# Drosophila melanogaster RpS19a (Small ribosomal subunit protein eS19A) [P39018]

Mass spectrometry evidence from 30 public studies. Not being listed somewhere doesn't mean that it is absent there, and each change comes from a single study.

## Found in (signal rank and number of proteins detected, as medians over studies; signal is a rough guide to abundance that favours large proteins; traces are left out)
- prepupa	no. 83 of 6900 (1 study)
- S2 cells	no. 48 of 1400 (1 study)
- S2 cells (Drosophila melanogaster with Cricket paralysis virus)	no. 36 of 750 (2 studies, 26 to 46)
- male accessory gland	no. 66 of 1500 (1 study)
- S2R+ cells	no. 120 of 4200 (1 study)
- larva	no. 190 of 5100 (2 studies, 140 to 240)
- testis	no. 200 of 5700 (1 study)
- flight muscle	no. 160 of 2200 (1 study)
- embryo	no. 170 of 1600 (1 study)
- whole body	no. 340 of 3100 (3 studies, 250 to 460)
- trachea	no. 180 of 700 (1 study)
- head	no. 490 of 4600 (4 studies, 55 to 700)
- female reproductive tract	no. 330 of 1700 (1 study)
- midgut	no. 320 of 1400 (3 studies, 270 to 440)
- preblastoderm embryo extract	no. 560 of 2500 (1 study)

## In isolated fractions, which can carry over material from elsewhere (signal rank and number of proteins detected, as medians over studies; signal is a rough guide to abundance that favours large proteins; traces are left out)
- embryo, nucleus	no. 26 of 3600 (1 study)
- S2 cells, lipid droplets	no. 41 of 4100 (1 study)
- L2-4 cells, cytoplasm	no. 43 of 3300 (1 study)
- L2-4 cells, soluble nuclear extract	no. 61 of 3800 (1 study)
- L2-4 cells, membranes	no. 62 of 3900 (1 study)
- L2-4 cells, final pellet	no. 94 of 3300 (1 study)
- L2-4 cells, chromatin	no. 130 of 3400 (1 study)
- Kc167 cells, nucleus	no. 200 of 3600 (1 study)
- ovarian somatic cells, chromatin	no. 96 of 690 (1 study)
- brain, mitochondria	no. 200 of 2000 (1 study)

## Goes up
- salm knockdown vs wild type [indirect flight muscles of adult Drosophila melanogaster]: 1.5× (n=2)

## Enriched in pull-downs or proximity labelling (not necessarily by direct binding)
- NTAP-Ph pull-down vs mock pull-down [anti-protein A pull-downs from cryo-milled Drosophila melanogaster embryos]: 2× (n=3)
- cytosolic V5-TurboID vs lacZ without TurboID [NeutrAvidin pull-downs of biotinylated proteins from fat body of Drosophila melanogaster larvae 6 h after wing imaginal disc ablation]: 20× (n=3)
- cytosolic V5-TurboID vs lacZ without TurboID [NeutrAvidin pull-downs of biotinylated proteins from fat body of Drosophila melanogaster larvae 0 h after wing imaginal disc ablation]: 12× (n=3)
- cytosolic V5-TurboID vs lacZ without TurboID [NeutrAvidin pull-downs of biotinylated proteins from fat body of non-ablated Drosophila melanogaster larvae, sampled at the 0 h time point]: 11× (n=3)
- formaldehyde crosslinked vs non-crosslinked [peptides released from oligo-dT pull-downs of Drosophila S2 cells]: quantified only in FA (n=3)
- Myc::Ecd del34 pull-down vs mock [anti-Myc immunoprecipitates from Drosophila melanogaster S2 cells]: 2× (n=4)